Adenylyl cyclase-associated protein (cap1) in Schizosaccharomyces pombe [P36621]

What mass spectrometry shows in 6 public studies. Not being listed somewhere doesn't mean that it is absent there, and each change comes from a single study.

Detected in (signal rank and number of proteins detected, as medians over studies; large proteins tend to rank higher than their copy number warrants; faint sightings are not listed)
- cultured cells; rank 340 of 1800 (4 studies, 200 to 420)

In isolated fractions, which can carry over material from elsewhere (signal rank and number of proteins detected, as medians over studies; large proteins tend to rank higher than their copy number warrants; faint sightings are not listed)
- cultured cells, culture medium; rank 150 of 2800 (1 study)

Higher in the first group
- fission yeast p41-nmt1:slp1 cells grown in EMM; thiamine (3 h, slp1 repression) vs no thiamine (3 h): 1.6-fold (n=4)
- fission yeast p41-nmt1:slp1 cells grown in EMM; thiamine (4 h, slp1 repression) vs 0 h: 1.5-fold (n=4)
- fission yeast p41-nmt1:slp1 cells grown in EMM; thiamine (5 h, slp1 repression) vs 0 h: 1.6-fold (n=4)
- fission yeast p41-nmt1:slp1 cells grown in EMM; thiamine (6 h, slp1 repression) vs 0 h: 1.6-fold (n=4)
- Schizosaccharomyces pombe whole-cell lysates; phosphate-free medium for 8 h vs before starvation: 1.4-fold
- Schizosaccharomyces pombe whole-cell lysates; phosphate-free medium for 12 h vs before starvation: 1.5-fold
- Schizosaccharomyces pombe whole-cell lysates; phosphate-free medium for 24 h vs before starvation: 1.6-fold
- culture medium of Schizosaccharomyces pombe cells grown in defined synthetic medium for 12 h; phosphate starvation for 12 h vs phosphate-replete medium: 3.6-fold (n=3)